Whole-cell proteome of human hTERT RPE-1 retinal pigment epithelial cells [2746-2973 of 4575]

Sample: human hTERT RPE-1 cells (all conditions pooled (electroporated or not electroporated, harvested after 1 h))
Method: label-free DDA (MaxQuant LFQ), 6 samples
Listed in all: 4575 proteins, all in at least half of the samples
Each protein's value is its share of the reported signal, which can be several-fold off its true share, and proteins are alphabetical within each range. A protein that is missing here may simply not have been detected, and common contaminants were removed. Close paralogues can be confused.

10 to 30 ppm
Acyl-coenzyme A thioesterase 13 (ACOT13); Lysosomal acid phosphatase (ACP2); Acylphosphatase-1 (ACYP1); 2-aminoethanethiol dioxygenase (ADO); ADP-ribosylhydrolase ARH3 (ADPRS); ATPase family gene 2 protein homolog A (AFG2A); A-kinase anchor protein 9 (AKAP9); RAC-alpha serine/threonine-protein kinase (AKT1); Aldehyde dehydrogenase family 3 member A2 (ALDH3A2); Ankyrin repeat domain-containing protein 17 (ANKRD17); AP-1 complex subunit sigma-1A (AP1S1); MICOS complex subunit MIC26 (APOO); Rho GTPase-activating protein 35 (ARHGAP35); ADP-ribosylation factor-like protein 4C (ARL4C); Armadillo repeat-containing protein 6 (ARMC6); Arf-GAP with SH3 domain, ANK repeat and PH domain-containing protein 2 (ASAP2); Activating signal cointegrator 1 complex subunit 2 (ASCC2).
Set1/Ash2 histone methyltransferase complex subunit ASH2 (ASH2L); Autophagy-related protein 16-1 (ATG16L1); V-type proton ATPase subunit S1 (ATP6AP1); Ataxin-2 (ATXN2); Galactosylgalactosylxylosylprotein 3-beta-glucuronosyltransferase 3 (B3GAT3); BRISC and BRCA1-A complex member 2 (BABAM2); 2-oxoisovalerate dehydrogenase subunit alpha, mitochondrial (BCKDHA); Biorientation of chromosomes in cell division protein 1-like 1 (BOD1L1); Bromodomain-containing protein 2 (BRD2); Bromodomain-containing protein 4 (BRD4); TATA-binding protein-associated factor 172 (BTAF1); Protein C10 (C12orf57); Calcium/calmodulin-dependent protein kinase type II subunit gamma (CAMK2G); Peripheral plasma membrane protein CASK (CASK); Coiled-coil and C2 domain-containing protein 1B (CC2D1B); Girdin (CCDC88A); CCN family member 1 (CCN1).
G2/mitotic-specific cyclin-B1 (CCNB1); Cyclin-K (CCNK); Cyclin-dependent kinase 11B (CDK11B); Centromere protein V (CENPV); Centrosomal protein of 55 kDa (CEP55); Centrin-2 (CETN2); Craniofacial development protein 1 (CFDP1); Charged multivesicular body protein 2b (CHMP2B); Cyclin-dependent kinases regulatory subunit 1 (CKS1B); CXADR-like membrane protein (CLMP); Clustered mitochondria protein homolog (CLUH); Protein canopy homolog 3 (CNPY3); Quinone oxidoreductase-like protein 1 (CRYZL1); Cullin-3 (CUL3); Spliceosome-associated protein CWC15 homolog (CWC15); DCN1-like protein 5 (DCUN1D5); Protein DDI1 homolog 2 (DDI2).
Discoidin domain-containing receptor 2 (DDR2); Probable ATP-dependent RNA helicase DDX27 (DDX27); DENN domain-containing protein 10 (DENND10/DENND10P1); ATP-dependent RNA helicase DHX29 (DHX29); Disks large-associated protein 5 (DLGAP5); DnaJ homolog subfamily C member 11 (DNAJC11); Developmentally-regulated GTP-binding protein 2 (DRG2); Echinoderm microtubule-associated protein-like 4 (EML4); GTPase Era, mitochondrial (ERAL1); Exocyst complex component 3 (EXOC3); Acyl-CoA (8-3)-desaturase (FADS1); Protein FAM107B (FAM107B); Protein FAM162A (FAM162A); FLYWCH family member 2 (FLYWCH2); Transcriptional repressor p66-alpha (GATAD2A); Transcriptional repressor p66-beta (GATAD2B); Gem-associated protein 6 (GEMIN6).
Bifunctional UDP-N-acetylglucosamine 2-epimerase/N-acetylmannosamine kinase (GNE); Nucleolar GTP-binding protein 2 (GNL2); Golgi-associated PDZ and coiled-coil motif-containing protein (GOPC); G patch domain-containing protein 8 (GPATCH8); GPN-loop GTPase 1 (GPN1); Glutathione S-transferase Mu 2 (GSTM2); General transcription factor 3C polypeptide 5 (GTF3C5); Glycogen [starch] synthase, muscle (GYS1); Intracellular hyaluronan-binding protein 4 (HABP4); Very-long-chain (3R)-3-hydroxyacyl-CoA dehydratase 2 (HACD2); 5'-deoxynucleotidase HDDC2 (HDDC2); High mobility group nucleosome-binding domain-containing protein 5 (HMGN5); Heat shock 70 kDa protein 14 (HSPA14); Pre-mRNA-splicing factor ISY1 homolog (ISY1); Transcription factor Jun (JUN); Transcription factor JunD (JUND); Alpha-ketoglutarate dehydrogenase component 4 (KGD4).
Chromosome-associated kinesin KIF4A (KIF4A); Kynurenine--oxoglutarate transaminase 3 (KYAT3); Laminin subunit gamma-1 (LAMC1); La-related protein 4 (LARP4); La-related protein 4B (LARP4B); Lysocardiolipin acyltransferase 1 (LCLAT1); Lipopolysaccharide-responsive and beige-like anchor protein (LRBA); Leucine-rich repeat-containing protein 40 (LRRC40); Leucine-rich repeat flightless-interacting protein 2 (LRRFIP2); E3 ubiquitin-protein ligase listerin (LTN1); Lysophospholipase-like protein 1 (LYPLAL1); Microtubule-associated protein 1A (MAP1A); Dual specificity mitogen-activated protein kinase kinase 4 (MAP2K4); Mitogen-activated protein kinase 3 (MAPK3); E3 ubiquitin-protein ligase MARCHF5 (MARCHF5); NADP-dependent malic enzyme (ME1); Hepatocyte growth factor receptor (MET).
Methyltransferase-like 26 (METTL26); N(6)-adenosine-methyltransferase catalytic subunit METTL3 (METTL3); Large ribosomal subunit protein uL13m (MRPL13); Large ribosomal subunit protein bL17m (MRPL17); Large ribosomal subunit protein uL3m (MRPL3); Large ribosomal subunit protein bL32m (MRPL32); Large ribosomal subunit protein mL42 (MRPL42); Large ribosomal subunit protein mL45 (MRPL45); Large ribosomal subunit protein mL54 (MRPL54); Large ribosomal subunit protein mL55 (MRPL55); Small ribosomal subunit protein mS34 (MRPS34); Small ribosomal subunit protein uS9m (MRPS9); Mevalonate kinase (MVK); Unconventional myosin-IXb (MYO9B); Gamma-soluble NSF attachment protein (NAPG); Nibrin (NBN); Nuclear cap-binding protein subunit 2 (NCBP2).
NADH dehydrogenase [ubiquinone] 1 beta subcomplex subunit 5, mitochondrial (NDUFB5); NADH dehydrogenase [ubiquinone] 1 beta subcomplex subunit 7 (NDUFB7); E3 ubiquitin-protein ligase NEDD4 (NEDD4); Negative elongation factor B (NELFB); Ribosome quality control complex subunit NEMF (NEMF); Nuclear factor NF-kappa-B p100 subunit (NFKB2); 60S ribosomal export protein NMD3 (NMD3); U3 small nucleolar RNA-associated protein NOL7 (NOL7); Glucocorticoid receptor (NR3C1); Neurotrimin (NTM); Kinetochore protein Nuf2 (NUF2); Nuclear pore membrane glycoprotein 210 (NUP210); Nuclear pore complex protein Nup214 (NUP214); Optineurin (OPTN); Serine/threonine-protein kinase PAK 4 (PAK4); Proline-, glutamic acid- and leucine-rich protein 1 (PELP1); Peroxisomal membrane protein 11B (PEX11B).
Phosphorylated adapter RNA export protein (PHAX); PHD finger protein 6 (PHF6); GPI-anchor transamidase (PIGK); PITH domain-containing protein 1 (PITHD1); Membrane-associated tyrosine- and threonine-specific cdc2-inhibitory kinase (PKMYT1); Serine/threonine-protein kinase N2 (PKN2); Cytosolic phospholipase A2 (PLA2G4A); Urokinase-type plasminogen activator (PLAU); 1-phosphatidylinositol 4,5-bisphosphate phosphodiesterase gamma-1 (PLCG1); 5'-3' exonuclease PLD3 (PLD3); Protein PML (PML); DNA polymerase delta subunit 2 (POLD2); DNA-directed RNA polymerases I and III subunit RPAC2 (POLR1D); NADPH--cytochrome P450 reductase (POR); Serine/threonine-protein phosphatase 4 regulatory subunit 1 (PPP4R1); Serine/threonine-protein phosphatase 6 regulatory subunit 1 (PPP6R1); Prolyl endopeptidase-like (PREPL).
Protein kinase C alpha type (PRKCA); Inactive tyrosine-protein kinase 7 (PTK7); Tyrosine-protein phosphatase non-receptor type 14 (PTPN14); Pentraxin-related protein PTX3 (PTX3); Pumilio homolog 1 (PUM1); Transcriptional activator protein Pur-alpha (PURA); Rab11 family-interacting protein 5 (RAB11FIP5); Ras-related protein Rab-27A (RAB27A); Ras-related protein Rab-4A (RAB4A); Ras-related protein Ral-B (RALB); Ras GTPase-activating protein 2 (RASA2); Pre-mRNA-splicing factor RBM22 (RBM22); RNA 3'-terminal phosphate cyclase-like protein (RCL1); RAB11-binding protein RELCH (RELCH); Raftlin (RFTN1); Rho family-interacting cell polarization regulator 1 (RIPOR1); E3 ubiquitin-protein ligase RNF114 (RNF114).
E3 ubiquitin-protein ligase BRE1A (RNF20); mRNA cap guanine-N(7) methyltransferase (RNMT); RNA polymerase II-associated protein 3 (RPAP3); Regulation of nuclear pre-mRNA domain-containing protein 1A (RPRD1A); Small ribosomal subunit protein uS14 (RPS29); U3 small nucleolar RNA-interacting protein 2 (RRP9); Probable ribosome biogenesis protein RLP24 (RSL24D1); SAP30-binding protein (SAP30BP); Secretory carrier-associated membrane protein 1 (SCAMP1); Stromal cell-derived factor 2 (SDF2); Stromal cell-derived factor 2-like protein 1 (SDF2L1); Protein transport protein Sec16A (SEC16A); Histone-lysine N-methyltransferase SETD7 (SETD7); SHC-transforming protein 1 (SHC1); Sedoheptulokinase (SHPK); Superkiller complex protein 3 (SKIC3); SAFB-like transcription modulator (SLTM).
Synaptosomal-associated protein 29 (SNAP29); Sorting nexin-17 (SNX17); Sperm-associated antigen 7 (SPAG7); Spermatogenesis-associated serine-rich protein 2 (SPATS2); Cytospin-A (SPECC1L); Signal peptide peptidase-like 2A (SPPL2A); S1 RNA-binding domain-containing protein 1 (SRBD1); STAM-binding protein (STAMBP); Stromal interaction molecule 1 (STIM1); SUN domain-containing protein 1 (SUN1); Transforming acidic coiled-coil-containing protein 1 (TACC1); Serine/threonine-protein kinase TAO1 (TAOK1); Deoxyribonuclease TATDN1 (TATDN1); TBC1 domain family member 2A (TBC1D2); TBC1 domain family member 4 (TBC1D4); Telomere length regulation protein TEL2 homolog (TELO2); Testis-expressed protein 10 (TEX10).
Testis-expressed protein 264 (TEX264); Mitochondrial import inner membrane translocase subunit Tim8 A (TIMM8A); Complex I assembly factor TIMMDC1, mitochondrial (TIMMDC1); Transmembrane protein 106B (TMEM106B); Transmembrane protein 263 (TMEM263); Thioredoxin-related transmembrane protein 4 (TMX4); Cdc42-interacting protein 4 (TRIP10); (E3-independent) E2 ubiquitin-conjugating enzyme (UBE2O); Ubiquitin-conjugating enzyme E2 S (UBE2S); Ubiquitin domain-containing protein UBFD1 (UBFD1); Putative E3 ubiquitin-protein ligase UBR7 (UBR7); UBX domain-containing protein 6 (UBXN6); Regulator of nonsense transcripts 3B (UPF3B); Ubiquitin carboxyl-terminal hydrolase 13 (USP13); Ubiquitin carboxyl-terminal hydrolase 24 (USP24); Ubiquitin carboxyl-terminal hydrolase 47 (USP47); U3 small nucleolar RNA-associated protein 14 homolog A (UTP14A).
U3 small nucleolar RNA-associated protein 4 homolog (UTP4); Vacuolar protein sorting-associated protein 45 (VPS45); Actin nucleation-promoting factor WASL (WASL); WW domain-binding protein 11 (WBP11); WD repeat and HMG-box DNA-binding protein 1 (WDHD1); Zinc finger protein 638 (ZNF638); Zinc finger protein ZPR1 (ZPR1).